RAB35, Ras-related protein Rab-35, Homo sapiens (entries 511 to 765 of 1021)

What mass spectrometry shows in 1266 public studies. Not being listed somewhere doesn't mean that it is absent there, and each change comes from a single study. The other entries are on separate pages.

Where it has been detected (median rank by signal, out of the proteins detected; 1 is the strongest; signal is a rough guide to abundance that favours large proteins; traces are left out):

- enteroids [#2300 of 6300 (1 study)]
- foreskin fibroblasts [#1600 of 3000 (3 studies, 1400 to 1700)]
- cardiac organoids [#2100 of 5200 (2 studies, 1800 to 2400)]
- activated CD4+ T cells [#1700 of 3400 (1 study)]
- LUHMES cells [#2000 of 4700 (2 studies, 1700 to 2300)]
- brown adipocytes [#1600 of 3100 (1 study)]
- K029A cells [#2400 of 6600 (1 study)]
- SK-OV-3 cells [#2000 of 4800 (3 studies, 1000 to 3300)]
- kidney organoids [#1900 of 4200 (1 study)]
- iPSC-derived astrocytes (Homo sapiens with JC polyomavirus) [#2600 of 7600 (1 study)]
- colon [#2000 of 4400 (5 studies, 430 to 2400)]
- teratoma [#1700 of 3400 (1 study)]
- iPSC-derived myoblasts [#2200 of 5700 (1 study)]
- MRC-5 cells [#2000 of 4700 (2 studies, 1400 to 2700)]
- HGEK-16 gingival keratinocytes [#1700 of 3100 (1 study)]
- CHME3 cells [#1800 of 3800 (1 study)]
- skeletal muscle myotubes [#1700 of 3400 (2 studies, 1100 to 2400)]
- naive B cells [#1700 of 3300 (2 studies, 1200 to 2300)]
- THP-1 cells (Homo sapiens with Mycobacterium marinum) [#1700 of 3100 (1 study)]
- head and neck squamous cell carcinoma tumor [#2900 of 9200 (1 study)]
- regulatory T cells [#1700 of 3100 (1 study)]
- SK-MEL-28 cells [#3100 of 11000 (1 study)]
- fibroblasts [#2500 of 7000 (4 studies, 1200 to 3000)]
- H226 cells [#1700 of 3100 (1 study)]
- Huh7 xenograft tumor (Homo sapiens with Mus musculus) [#2000 of 4400 (1 study)]
- iPSC-derived cardiac cells [#2500 of 6800 (1 study)]
- OMM2.3 cells [#1700 of 3300 (1 study)]
- colon mucosa [#2000 of 4200 (3 studies, 1900 to 2400)]
- tear fluid [#1700 of 3200 (2 studies, 1500 to 2000)]
- Caco-2 cells [#2300 of 5700 (4 studies, 1800 to 3900)]
- SKM-1 cells [#2400 of 6000 (1 study)]
- fibroblasts (Homo sapiens with human cytomegalovirus) [#2500 of 6600 (1 study)]
- visceral adipose tissue [#1500 of 2500 (1 study)]
- induced regulatory T cells [#1800 of 3500 (1 study)]
- OKF6/TERT1 cells [#2000 of 4100 (1 study)]
- neural stem cell spheroids [#1600 of 2600 (1 study)]
- SK-N-BE(2) cells (Homo sapiens with Human alphaherpesvirus 3) [#2300 of 5600 (1 study)]
- HEL cells [#2300 of 5500 (1 study)]
- BT12 cells [#1500 of 2400 (1 study)]
- mature monocyte-derived dendritic cells [#1900 of 3800 (1 study)]
- umbilical cord blood [#1500 of 2200 (1 study)]
- HFFF2 cells [#2500 of 6700 (1 study)]
- CD4+CCR6+ T cells [#2200 of 5000 (1 study)]
- TT cells [#2800 of 8100 (1 study)]
- SCC-25 cells [#1800 of 3300 (1 study)]
- peripheral blood leukemia cells [#2400 of 5600 (3 studies, 2200 to 2400)]
- TEX cells [#2600 of 6800 (1 study)]
- pancreatic tumor [#2900 of 8200 (2 studies, 2600 to 3100)]
- A549 cells (Homo sapiens with Simian adenovirus Y25 with Severe acute respiratory syndrome coronavirus 2) [#2500 of 6400 (1 study)]
- left ventricle [#2400 of 5600 (4 studies, 1000 to 3400)]
- HFFF-TERT fibroblasts (Homo sapiens with human cytomegalovirus) [#2400 of 5800 (1 study)]
- OE33 cells [#2100 of 4600 (2 studies, 2100 to 2200)]
- naive T cells [#2300 of 5400 (1 study)]
- RD cells (Homo sapiens with Enterovirus A71) [#1600 of 2600 (1 study)]
- sperm [#2300 of 5000 (4 studies, 760 to 3400)]
- low-grade serous ovarian carcinoma cell lines [#2400 of 5500 (1 study)]
- imBMEP-A cells [#1900 of 3500 (1 study)]
- fibroblastic foci [#1700 of 2700 (1 study)]
- mature monocyte-derived dendritic cells (Homo sapiens with human herpesvirus 1) [#2000 of 3800 (1 study)]
- iPSC-derived midbrain progenitor cells [#2600 of 6700 (1 study)]
- OE19 cells [#1800 of 3200 (1 study)]
- pancreatic neuroendocrine neoplasm [#2700 of 7000 (1 study)]
- HFF-1 cells (Homo sapiens with Human betaherpesvirus 5) [#2300 of 5100 (1 study)]
- rectal cancer [#2000 of 4000 (1 study)]
- monocyte-derived mature dendritic cells [#2000 of 3900 (1 study)]
- pancreatic stroma [#2400 of 5300 (1 study)]
- colorectal tumor [#2000 of 4000 (5 studies, 1800 to 3100)]
- peripheral blood AML blasts [#2400 of 5500 (1 study)]
- Capan-2 cells [#2300 of 4900 (1 study)]
- NLF cells [#1900 of 3600 (1 study)]
- low-grade serous ovarian cancer cells [#1900 of 3400 (1 study)]
- testis [#2000 of 3900 (2 studies, 1400 to 2700)]
- WI-38 cells [#1600 of 2500 (1 study)]
- BJ-5ta cells [#2600 of 6400 (1 study)]
- thymus [#1800 of 3100 (1 study)]
- right atrial appendage [#2100 of 3900 (1 study)]
- HSB-2 cells [#1900 of 3300 (1 study)]
- lung tumor [#2100 of 4100 (4 studies, 1600 to 2300)]
- hESC-derived organoids [#2800 of 7200 (1 study)]
- bronchial epithelial cells (Homo sapiens with Severe acute respiratory syndrome coronavirus 2) [#2400 of 5400 (1 study)]
- PNT1A cells [#2400 of 5300 (1 study)]
- liver [#2300 of 4800 (15 studies, middle half 1700 to 2700)]
- ileum [#2000 of 3500 (1 study)]
- cytotrophoblast progenitor cells [#1800 of 2900 (1 study)]
- A549-hACE2 cells (Homo sapiens with Severe acute respiratory syndrome coronavirus 2) [#2800 of 6700 (1 study)]
- myoblasts (Homo sapiens with Zika virus) [#1900 of 3300 (1 study)]
- HGEK-16 gingival keratinocytes (Homo sapiens with Aggregatibacter aphrophilus with Aggregatibacter actinomycetemcomitans) [#1900 of 3300 (1 study)]
- PL45 cells [#1700 of 2500 (1 study)]
- LOUCY cells [#2000 of 3600 (1 study)]
- hepatic progenitor cells [#2000 of 3400 (1 study)]
- prostate cancer organoids [#2800 of 7100 (1 study)]
- monocyte-derived mature dendritic cells (Homo sapiens with Human alphaherpesvirus 1) [#2100 of 3900 (1 study)]
- fibroblasts (Homo sapiens with Murine respirovirus) [#2900 of 7300 (1 study)]
- A549-hACE2 cells [#2800 of 6700 (1 study)]
- adipocytes [#2100 of 3700 (2 studies, 1600 to 2500)]
- CD34+ hematopoietic stem/progenitor cells [#2800 of 7000 (1 study)]
- myoblasts [#2000 of 3400 (1 study)]
- LS174T cells [#2300 of 4700 (2 studies, 1800 to 2900)]
- kidney tubulointerstitium [#2800 of 6800 (1 study)]
- Kasumi-1 cells [#2300 of 4500 (3 studies, 1900 to 2800)]
- adipose-derived stem cells [#1900 of 3100 (1 study)]
- Caco-2 cells (Homo sapiens with Severe acute respiratory syndrome coronavirus 2) [#2400 of 4900 (3 studies, 2100 to 2500)]
- kidney tubules [#2400 of 5000 (1 study)]
- QH cells [#2000 of 3500 (1 study)]
- NCI-H23 cells [#2700 of 6100 (2 studies, 2100 to 3200)]
- conventional CD4+ T cells [#1900 of 3000 (1 study)]
- lymphoblastoid cells [#2100 of 3600 (2 studies, 1600 to 2600)]
- HPDE cells [#1700 of 2500 (1 study)]
- NCI-H838 cells [#1900 of 3100 (1 study)]
- HFFF-TERT fibroblasts (Homo sapiens with Vaccinia virus) [#2900 of 6900 (2 studies, 2600 to 3200)]
- mammary epithelial and breast cancer cell lines [#2300 of 4300 (1 study)]
- Patu-T cells [#1800 of 2800 (1 study)]
- anterior lens capsule [#2600 of 5500 (1 study)]
- patient-derived glioblastoma cells [#2200 of 4100 (1 study)]
- bronchial epithelial cells [#2100 of 3700 (3 studies, 610 to 2600)]
- LNCaP AI cells [#2900 of 6700 (1 study)]
- HSC-6 cells [#2000 of 3200 (1 study)]
- ABC-1 cells [#2000 of 3300 (1 study)]
- HPB-ALL cells [#2000 of 3200 (1 study)]
- U251 cells [#2600 of 5400 (3 studies, 2000 to 4100)]
- sonicate fluid [#1900 of 2700 (1 study)]
- brain organoids (Homo sapiens with Oropouche virus) [#2600 of 5200 (1 study)]
- MRC-5 cells (Homo sapiens with Simian adenovirus Y25 with Severe acute respiratory syndrome coronavirus 2) [#2700 of 5900 (1 study)]
- left atrium [#2600 of 5300 (1 study)]
- MO3.13 cells [#2000 of 3200 (1 study)]
- bronchial epithelial cells (Homo sapiens with Severe acute respiratory syndrome-related coronavirus) [#2600 of 5400 (1 study)]
- 2102Ep cells [#2000 of 3200 (1 study)]
- tumor pericytes [#2700 of 5600 (1 study)]
- SW480 and SW620 cells [#2200 of 3700 (1 study)]
- dental pulp stem cells [#2400 of 4400 (1 study)]
- ALL-SIL cells [#2100 of 3300 (1 study)]
- NCI-H292 cells [#2800 of 6000 (1 study)]
- T-ALL cells [#3100 of 7500 (1 study)]
- HCCLM3 cells [#2800 of 5800 (1 study)]
- hematopoietic stem cells [#2100 of 3500 (1 study)]
- embryonic stem cells [#3100 of 7200 (5 studies, 2000 to 4400)]
- BxPC-3 cells [#2100 of 3400 (2 studies)]
- MDA-MB-468 cells [#3000 of 6700 (3 studies, 2100 to 3300)]
- luminal progenitor cells [#2800 of 5800 (1 study)]
- 451Lu cells [#2300 of 4000 (1 study)]
- jejunal mucosa [#3000 of 6400 (1 study)]
- MDA-MB-231-LM2 cells [#2800 of 5600 (1 study)]
- embryoid bodies [#3100 of 7200 (1 study)]
- A431/CCKBR cells [#2200 of 3500 (1 study)]
- SQ20B cells [#2100 of 3200 (1 study)]
- tumor [#2900 of 6200 (1 study)]
- bone marrow mesenchymal stem cells [#2800 of 5500 (2 studies, 1800 to 3700)]
- HFF-1 cells (Homo sapiens with Monkeypox virus) [#2100 of 3000 (1 study)]
- mature monocyte-derived dendritic cells (Homo sapiens with human herpesvirus 2) [#2300 of 3800 (1 study)]
- right atrium [#2700 of 5300 (1 study)]
- MDA-MB-415 cells [#2400 of 4000 (1 study)]
- KARPAS-45 cells [#2200 of 3400 (1 study)]
- SCaBER cells [#2800 of 5400 (1 study)]
- HFFF-TERT fibroblasts [#3200 of 6900 (2 studies, 2900 to 3400)]
- monocyte-derived mature dendritic cells (Homo sapiens with Human alphaherpesvirus 2) [#2400 of 3900 (1 study)]
- Caki-2 cells [#2200 of 3300 (1 study)]
- DKFZ-BT66 cells [#2900 of 5700 (1 study)]
- B cells [#2500 of 4400 (2 studies, 1300 to 3700)]
- A2780 cells [#3300 of 7300 (3 studies, 2500 to 3300)]
- CD3+ T cells [#2100 of 3100 (1 study)]
- HepAD38 cells [#2600 of 4400 (1 study)]
- MOLT-16 cells [#2200 of 3400 (1 study)]
- CCRF-CEM cells [#2300 of 3600 (1 study)]
- AML blasts [#3000 of 5800 (2 studies, 2500 to 3400)]
- articular chondrocytes [#3300 of 7200 (1 study)]
- paraganglioma [#2300 of 3500 (1 study)]
- MD55A3 cells [#3400 of 7700 (1 study)]
- primary hepatocytes [#2900 of 5400 (2 studies)]
- BeWo b30 cells [#2500 of 4000 (1 study)]
- bone marrow plasma cells [#2800 of 4900 (2 studies, 2400 to 3100)]
- THP-1 macrophages (Homo sapiens with Vaccinia virus) [#3400 of 7200 (1 study)]
- hepatocytes [#2700 of 4500 (5 studies, 2200 to 3200)]
- HFFF-TERT fibroblasts (Homo sapiens with Human betaherpesvirus 5) [#3500 of 7800 (1 study)]
- ovarian carcinoma [#2700 of 4400 (1 study)]
- epidermis of skin equivalent [#2500 of 3700 (1 study)]
- gingival fibroblasts (Homo sapiens with Human alphaherpesvirus 1) [#2900 of 5200 (1 study)]
- CD34+ bone marrow cells [#2600 of 4100 (1 study)]
- WaGa cells (Homo sapiens with Merkel cell polyomavirus) [#2600 of 4000 (1 study)]
- acute myeloid leukemia cells [#2700 of 4300 (1 study)]
- jejunal enterocytes [#3300 of 6200 (1 study)]
- subcutaneous adipose tissue [#2600 of 3900 (2 studies, 1500 to 3800)]
- SUM159PT cells [#3100 of 5600 (5 studies, 1000 to 3600)]
- oral squamous cell carcinoma [#2800 of 4600 (1 study)]
- giant cell tumor of bone cells [#3500 of 7000 (1 study)]
- exocrine pancreas parenchyma [#3300 of 5900 (1 study)]
- 2-cell embryo [#3400 of 6100 (1 study)]
- interventricular septum [#3200 of 5400 (1 study)]
- intestinal organoid monolayers (Homo sapiens with microbial community) [#3500 of 6300 (1 study)]
- aortic smooth muscle cells [#3200 of 5300 (1 study)]
- osteoblasts [#3800 of 7100 (1 study)]
- CaOV3 cells [#3200 of 5000 (1 study)]
- jejunal enteroids [#3700 of 6700 (1 study)]
- osteosarcoma cells [#3800 of 7100 (1 study)]
- Ewing sarcoma xenograft tumors (Homo sapiens with Mus musculus) [#3400 of 5600 (1 study)]
- ES-2 cells [#3200 of 4800 (1 study)]
- cultured adipocytes [#3600 of 6000 (1 study)]
- HPAC cells [#3600 of 6100 (1 study)]
- SK-MEL-239 cells [#3200 of 4700 (1 study)]
- NIH:OVCAR-3 cells [#3400 of 4900 (1 study)]
- SK-BR-3 cells [#3600 of 5700 (2 studies, 3400 to 3800)]
- COR-L24 cells [#4500 of 8500 (1 study)]
- Panc 10.05 cells [#3600 of 5500 (1 study)]
- renal proximal tubular epithelial cells [#4300 of 7500 (1 study)]
- renal proximal tubular epithelial cells (Homo sapiens with BK polyomavirus) [#4400 of 7500 (1 study)]
- colon cancer cells [#4000 of 6100 (1 study)]
- urothelial cells (Homo sapiens with BK polyomavirus) [#4500 of 7500 (1 study)]
- urothelial cells [#4700 of 7500 (1 study)]
- GSC456 glioblastoma stem cells [#4500 of 7000 (1 study)]

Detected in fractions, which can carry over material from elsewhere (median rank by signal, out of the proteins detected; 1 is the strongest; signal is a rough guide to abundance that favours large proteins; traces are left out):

- Kelly cells, plasma membrane [#70 of 3400 (1 study)]
- A549 cells, early endosomes (Homo sapiens with Influenza A virus) [#120 of 7400 (1 study)]
- A549 cells, late endosomes (Homo sapiens with Influenza A virus) [#140 of 7200 (1 study)]
- MT-2 cells, extracellular vesicles (Homo sapiens with human T-lymphotropic virus 1) [#43 of 570 (1 study)]
- HIPEC cells, extracellular vesicles [#88 of 2200 (1 study)]
- SK-N-AS cells, plasma membrane [#120 of 4400 (1 study)]
- K562 cells, mitochondria insoluble fraction [#100 of 2700 (1 study)]
- HIPEC cells, extracellular vesicles (Homo sapiens with Human betaherpesvirus 5) [#97 of 2300 (1 study)]
- NBL-S cells, plasma membrane [#140 of 4800 (1 study)]
- SH-SY5Y cells, plasma membrane [#150 of 4600 (1 study)]
- NB-EBC1 cells, plasma membrane [#160 of 5000 (1 study)]
- HEK293T cells, SEC61b-positive ER membrane vesicles [#94 of 1700 (1 study)]
- IMR-5 cells, plasma membrane [#160 of 4500 (1 study)]
- H1299 cells, extracellular vesicles [#63 of 640 (1 study)]
- neuroblastoma xenograft, plasma membrane [#170 of 4300 (1 study)]
- SupT1 cells, virions (Homo sapiens with Human immunodeficiency virus 1) [#52 of 370 (1 study)]
- PANC-1 cells, extracellular vesicles [#140 of 2500 (1 study)]
- NGP cells, plasma membrane [#220 of 5500 (1 study)]
- SK-N-BE(2)-C cells, plasma membrane [#210 of 4900 (1 study)]
- glioma cells, extracellular vesicles [#99 of 980 (1 study)]
- NCCIT cells, membranes [#190 of 3400 (1 study)]
- HEK293T cells, lysosomes [#190 of 2700 (1 study)]
- U2OS cells, nucleus [#200 of 3100 (1 study)]
- HEK293T cells, REEP5-positive ER membrane vesicles [#220 of 3700 (1 study)]
- blood plasma, extracellular vesicles [#190 of 2500 (3 studies, 150 to 700)]
- vascular smooth muscle cells, extracellular vesicles [#250 of 3900 (1 study)]
- THP-1 macrophages, lipid droplets [#160 of 1600 (1 study)]
- frontal cortex, extracellular matrix [#140 of 900 (1 study)]
- T cells, extracellular vesicles [#110 of 560 (1 study)]
- C91/PL cells, virions (Homo sapiens with Human T-lymphotropic virus 1) [#210 of 2100 (1 study)]
- IMR-90 cells, soluble fraction [#400 of 7100 (1 study)]
- ARPE-19 cells, early endosomes [#250 of 2600 (1 study)]
- nasal epithelial cells, mucus [#320 of 4000 (1 study)]
- MDA-MB-231 cells, extracellular vesicles [#200 of 1500 (6 studies, 130 to 530)]
- CD4+ T cells, cell surface [#100 of 420 (1 study)]
- natural killer cells, extracellular vesicles [#140 of 700 (1 study)]
- brain, extracellular vesicles [#260 of 2400 (2 studies, 130 to 400)]
- PC-3 cells, extracellular vesicles [#170 of 1000 (1 study)]
- ARPE-19 cells, extracellular vesicles [#230 of 1700 (1 study)]
- NLF cells, plasma membrane [#370 of 4300 (1 study)]
- bronchial epithelial cells, mucus [#350 of 4000 (1 study)]
- appendix, lysosome-enriched fraction [#270 of 2100 (1 study)]
- BJ fibroblasts, protein aggregates [#220 of 1500 (1 study)]
- red blood cells, membranes [#190 of 1100 (1 study)]
- urine, extracellular vesicles [#180 of 960 (6 studies, 91 to 350)]
- regulatory T cells, extracellular vesicles [#180 of 840 (1 study)]
- LAPC-4 cells, extracellular vesicles [#460 of 5600 (1 study)]